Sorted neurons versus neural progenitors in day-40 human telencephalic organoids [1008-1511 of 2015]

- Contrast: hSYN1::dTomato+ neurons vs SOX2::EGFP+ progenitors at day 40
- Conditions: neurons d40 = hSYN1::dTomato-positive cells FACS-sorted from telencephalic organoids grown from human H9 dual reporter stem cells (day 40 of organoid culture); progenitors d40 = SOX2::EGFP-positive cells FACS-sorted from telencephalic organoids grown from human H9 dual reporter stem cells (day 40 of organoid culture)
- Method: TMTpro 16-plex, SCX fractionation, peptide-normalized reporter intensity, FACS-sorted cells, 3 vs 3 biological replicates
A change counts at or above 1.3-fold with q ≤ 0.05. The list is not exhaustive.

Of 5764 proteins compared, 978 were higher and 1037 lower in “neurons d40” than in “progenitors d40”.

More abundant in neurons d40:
BPHL: 1.6x; RAMAC: 1.6x; SRP19: 1.6x; DPYSL2: 1.6x; STAU2: 1.6x; KLF12: 1.6x; TSC1: 1.6x; PTS: 1.6x; ATOX1: 1.6x; XPR1: 1.6x; MAZ: 1.6x; RBM4: 1.6x; MRM3: 1.6x; OXCT1: 1.6x; CLIP2: 1.6x; PITRM1: 1.6x; TRIM2: 1.6x; GRIA3: 1.6x; ARHGEF12: 1.6x; DCTN6: 1.6x; NEUROD6: 1.6x; ZFYVE1: 1.6x; ZNF512: 1.6x; TMX4: 1.6x; NDUFC2: 1.6x; PPP1CB: 1.6x; PLBD2: 1.6x.
DST: 1.6x; MROH1: 1.6x; ARL14EP: 1.6x; TOMM40L: 1.6x; CBX8: 1.6x; GNAI1: 1.6x; ETNK1: 1.6x; SPTAN1: 1.6x; WASF1: 1.6x; TRNAU1AP: 1.6x; NDUFB7: 1.6x; SARAF: 1.6x; BASP1: 1.6x; ATP6V1A: 1.6x; EVI5L: 1.6x; GNAO1: 1.6x; PPM1A: 1.6x; SPCS3: 1.6x; TSTD1: 1.6x; TFAM: 1.6x; AMZ2: 1.6x; ATP6V1H: 1.6x; HINT3: 1.6x; PPM1L: 1.6x; TDRD3: 1.6x; TMEM201: 1.6x; ADO: 1.6x.
H3-7: 1.6x; TP53BP1: 1.6x; HK1: 1.6x; PHF21A: 1.6x; METTL14: 1.6x; MACO1: 1.6x; PAFAH1B3: 1.6x; ZNF646: 1.6x; LCOR: 1.6x; ARL8A: 1.6x; RCAN1: 1.6x; OSBPL6: 1.6x; ZC3H6: 1.6x; MAGED4: 1.6x; PREP: 1.6x; GOT1: 1.6x; MLYCD: 1.6x; ZGPAT: 1.6x; BCLAF3: 1.6x; ZNF865: 1.6x; APP: 1.6x; ABHD6: 1.6x; PYM1: 1.6x; GPRASP2: 1.6x; PHF21B: 1.6x; PAFAH1B1: 1.6x; ETFRF1: 1.6x.
FYTTD1: 1.6x; VAPA: 1.6x; TTC9: 1.6x; EIF4ENIF1: 1.6x; PRPF18: 1.6x; CHMP5: 1.6x; GGA3: 1.6x; FAM177A1: 1.6x; TNPO2: 1.5x; EPB41L3: 1.5x; CHCHD3: 1.5x; CLK1: 1.5x; ZRSR2: 1.5x; MARS2: 1.5x; CAPRIN1: 1.5x; PRKCA: 1.5x; DIRAS1: 1.5x; RABEP1: 1.5x; TMEM30A: 1.5x; DTD1: 1.5x; SESTD1: 1.5x; MORC2: 1.5x; PCMT1: 1.5x; NDUFA13: 1.5x; DSTN: 1.5x; CCDC88A: 1.5x; ATF2: 1.5x.
SYNRG: 1.5x; TSNAX: 1.5x; DNAJB11: 1.5x; NDUFB9: 1.5x; MAGI2: 1.5x; ATG16L1: 1.5x; MYEF2: 1.5x; SRGAP1: 1.5x; CISD1: 1.5x; AHDC1: 1.5x; SAT2: 1.5x; CENPV: 1.5x; COTL1: 1.5x; TMEM11: 1.5x; CPT1C: 1.5x; PCBD2: 1.5x; RNMT: 1.5x; EPM2AIP1: 1.5x; NIPSNAP1: 1.5x; SEC62: 1.5x; CAMLG: 1.5x; DPYSL5: 1.5x; LYPLA2: 1.5x; TBCB: 1.5x; FGF13: 1.5x; SNX4: 1.5x; COX20: 1.5x.
YWHAB: 1.5x; TCF20: 1.5x; BZW2: 1.5x; DAZAP1: 1.5x; ARMCX1: 1.5x; FARSB: 1.5x; MFAP1: 1.5x; PIK3CA: 1.5x; NCOA2: 1.5x; MFN2: 1.5x; GUK1: 1.5x; H1-0: 1.5x; SYNE1: 1.5x; ATP5PB: 1.5x; ITSN1: 1.5x; LDB1: 1.5x; RAB24: 1.5x; ATP6V1F: 1.5x; CERS6: 1.5x; CADM3: 1.5x; SOD2: 1.5x; L2HGDH: 1.5x; MFF: 1.5x; HOOK3: 1.5x; CRACD: 1.5x; ERLEC1: 1.5x; NEDD4L: 1.5x.
SHC3: 1.5x; ATP6V1C1: 1.5x; TOP2B: 1.5x; SSBP3: 1.5x; UQCC6: 1.5x; BICRA: 1.5x; RBSN: 1.5x; KLC2: 1.5x; MAX: 1.5x; LSM14B: 1.5x; DCTN3: 1.5x; GOSR2: 1.5x; PIP4K2A: 1.5x; CXXC5: 1.5x; NCAN: 1.5x; BOLA2: 1.5x; PRDX5: 1.5x; SDF2: 1.5x; ACSL1: 1.5x; SMAP: 1.5x; PACS1: 1.5x; TRIM36: 1.5x; TP53I11: 1.5x; SRC: 1.5x; RPL37A: 1.5x; TIMMDC1: 1.5x; HECW1: 1.5x.
ATP5ME: 1.5x; RAB35: 1.5x; KLHL25: 1.5x; STK32C: 1.5x; NCAM1: 1.5x; ZNF326: 1.5x; LCMT1: 1.5x; ATP6V1D: 1.5x; DYNLRB1: 1.5x; SMARCAD1: 1.5x; GNE: 1.5x; HARS2: 1.5x; SRGAP2: 1.5x; SPTBN1: 1.5x; UBL4A: 1.5x; PNPLA8: 1.5x; TARDBP: 1.5x; ATP5F1C: 1.5x; HTRA2: 1.5x; YWHAQ: 1.5x; IDH3B: 1.5x; ATG2B: 1.5x; GPHN: 1.5x; GOLGA2: 1.5x; FARSA: 1.5x; TIPRL: 1.4x; TMEM87A: 1.4x.
ING4: 1.4x; TSC22D1: 1.4x; RAB14: 1.4x; BORCS5: 1.4x; VPS11: 1.4x; MTFR1L: 1.4x; CADPS: 1.4x; MEAF6: 1.4x; EXOG: 1.4x; RPS6KA5: 1.4x; ZNF821: 1.4x; PSMD12: 1.4x; MORF4L2: 1.4x; RBMX: 1.4x; GNAQ: 1.4x; OGDH: 1.4x; HMOX2: 1.4x; OCRL: 1.4x; SH3BGRL3: 1.4x; COX16: 1.4x; ATP6AP1: 1.4x; P4HTM: 1.4x; NDUFA10: 1.4x; SUN2: 1.4x; PRDM15: 1.4x; NAE1: 1.4x; IDH3A: 1.4x.
BCL11A: 1.4x; SUCLA2: 1.4x; UCHL3: 1.4x; HID1: 1.4x; PHF14: 1.4x; KMT5B: 1.4x; TRAPPC2B: 1.4x; EXOC1: 1.4x; CAMK4: 1.4x.

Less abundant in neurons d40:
ADA: 1.7x; INF2: 1.7x; UBE2L3: 1.7x; RRP12: 1.7x; STT3A: 1.7x; C18orf21: 1.7x; IPO4: 1.7x; DDX47: 1.7x; FAM133B: 1.7x; TOPBP1: 1.7x; CAD: 1.7x; MTM1: 1.7x; WDR12: 1.7x; TMEM245: 1.7x; INTS8: 1.7x; PGGT1B: 1.7x; HYPK: 1.7x; PARP1: 1.7x; CDC123: 1.7x; TXNDC12: 1.7x; SAR1A: 1.7x; PWP2: 1.7x; SLC35B2: 1.7x; EFHD2: 1.7x; BCAP29: 1.7x; PPP6R3: 1.7x; SRPK1: 1.7x; RBM19: 1.7x; TUBGCP3: 1.7x; MAT2B: 1.6x.
SCRIB: 1.6x; IMPACT: 1.6x; ACSS1: 1.6x; SEC61A1: 1.6x; KEAP1: 1.6x; EML1: 1.6x; NUDCD2: 1.6x; RPS6KA3: 1.6x; UNC45A: 1.6x; EMG1: 1.6x; MMS19: 1.6x; RAP2A: 1.6x; PIK3C2A: 1.6x; UROD: 1.6x; SHARPIN: 1.6x; ACADVL: 1.6x; BCCIP: 1.6x; SEC22B: 1.6x; RNF169: 1.6x; RNF213: 1.6x; ABCB6: 1.6x; COMMD4: 1.6x; NPM3: 1.6x; HNMT: 1.6x; THTPA: 1.6x; MSRA: 1.6x; FBXO7: 1.6x; SMC6: 1.6x; THUMPD3: 1.6x; LAP3: 1.6x.
PAIP1: 1.6x; WDR36: 1.6x; NCSTN: 1.6x; MRTO4: 1.6x; DDX27: 1.6x; DRG2: 1.6x; FAM114A2: 1.6x; UBR7: 1.6x; TCF12: 1.6x; IKBIP: 1.6x; GRWD1: 1.6x; PRDX4: 1.6x; ARX: 1.6x; CPPED1: 1.6x; PAXIP1: 1.6x; CTNND1: 1.6x; GSTM2: 1.6x; SELENON: 1.6x; DHX40: 1.6x; ANP32B: 1.6x; NSUN6: 1.6x; VPS26A: 1.6x; GNG4: 1.6x; AVEN: 1.6x; STAG2: 1.6x; PES1: 1.6x; TEAD1: 1.6x; PDLIM7: 1.6x; ERLIN1: 1.6x; CD47: 1.6x.
IFT172: 1.6x; CEP192: 1.6x; DCAF8: 1.6x; AACS: 1.6x; BBS1: 1.6x; URB2: 1.6x; DOCK1: 1.6x; BTBD17: 1.6x; BUD23: 1.6x; ADD3: 1.6x; ESYT1: 1.6x; USP39: 1.6x; KRI1: 1.6x; ZNF521: 1.6x; MTR: 1.6x; MBOAT7: 1.6x; ATM: 1.6x; EEF1D: 1.6x; NAPRT: 1.6x; ARL1: 1.6x; CEP131: 1.6x; SLC3A2: 1.6x; B4GALT7: 1.6x; CBR4: 1.6x; RPS6KA1: 1.6x; ZDHHC13: 1.6x; RBPJ: 1.6x; MYO1C: 1.6x; SPTLC1: 1.6x; MAPK14: 1.6x.
LIMS1: 1.6x; PRDX6: 1.6x; INTS11: 1.6x; PLIN3: 1.6x; BEND3: 1.6x; EIF2AK2: 1.6x; COMMD10: 1.6x; ATP5F1D: 1.6x; PALD1: 1.6x; CIAO3: 1.6x; MAN2C1: 1.6x; SELENBP1: 1.6x; ANAPC4: 1.6x; TPM4: 1.6x; XPO5: 1.6x; CZIB: 1.6x; ORC4: 1.6x; TTC27: 1.6x; DNAJC7: 1.6x; ASDURF: 1.6x; PALLD: 1.6x; EXOSC3: 1.5x; UBE3C: 1.5x; NSMCE3: 1.5x; SDCBP: 1.5x; SEPTIN2: 1.5x; TMEM70: 1.5x; ASPH: 1.5x; GPC1: 1.5x; APPL2: 1.5x.
MSH2: 1.5x; COPS7A: 1.5x; NXN: 1.5x; THEM6: 1.5x; TEX264: 1.5x; PTPRZ1: 1.5x; CHEK2: 1.5x; WDR74: 1.5x; ABCD3: 1.5x; KPNA2: 1.5x; SELENOF: 1.5x; TRIP10: 1.5x; ODR4: 1.5x; NSA2: 1.5x; SURF4: 1.5x; PDCD10: 1.5x; TATDN1: 1.5x; MAPK11: 1.5x; NSMCE4A: 1.5x; IMP3: 1.5x; NTPCR: 1.5x; GLO1: 1.5x; PUS7: 1.5x; NCKIPSD: 1.5x; ACTL6A: 1.5x; DDX55: 1.5x; DCTD: 1.5x; POLR3B: 1.5x; ARRB2: 1.5x; PPP4R3B: 1.5x.
GALK2: 1.5x; GPD2: 1.5x; ENAH: 1.5x; NUP210: 1.5x; ECI2: 1.5x; TOE1: 1.5x; H6PD: 1.5x; MRE11: 1.5x; ELP4: 1.5x; GSTP1: 1.5x; XPOT: 1.5x; TST: 1.5x; RAB8A: 1.5x; CHD1: 1.5x; SUPT16H: 1.5x; PPP1CC: 1.5x; MPP1: 1.5x; ADSS2: 1.5x; PHKB: 1.5x; PLEKHG3: 1.5x; NAT10: 1.5x; ATG12: 1.5x; GALNT2: 1.5x; COLGALT1: 1.5x; SPOUT1: 1.5x; CLIC1: 1.5x; ZCCHC3: 1.5x; STK38L: 1.5x; RAB23: 1.5x; ARL2: 1.5x.
WBP4: 1.5x; NUDT5: 1.5x; RAP2B: 1.5x; DNMT1: 1.5x; PSME3IP1: 1.5x; TSPO: 1.5x; OSBPL1A: 1.5x; CCDC86: 1.5x; NUBP1: 1.5x; PTK2: 1.5x; TMEM33: 1.5x; AAMP: 1.5x; CADM1: 1.5x; WDR3: 1.5x; PTGR2: 1.5x; PLCB3: 1.5x; F8A1: 1.5x; FUCA2: 1.5x; PRORP: 1.5x; HSD17B8: 1.5x; ERAP1: 1.5x; PTP4A2: 1.5x; HAX1: 1.5x; DNPH1: 1.5x; GLDC: 1.5x; MZT2B: 1.5x; MYH9: 1.5x; BDH2: 1.5x; ARPC1B: 1.5x; FNDC3A: 1.5x.
GPS2: 1.5x; UBXN4: 1.5x; NACC1: 1.5x; CDC42EP4: 1.5x; TBCD: 1.5x; TENM4: 1.5x; VCL: 1.5x; MIPEP: 1.5x; MYO1B: 1.5x; CRYL1: 1.5x; DNAJB1: 1.5x; LPCAT3: 1.5x.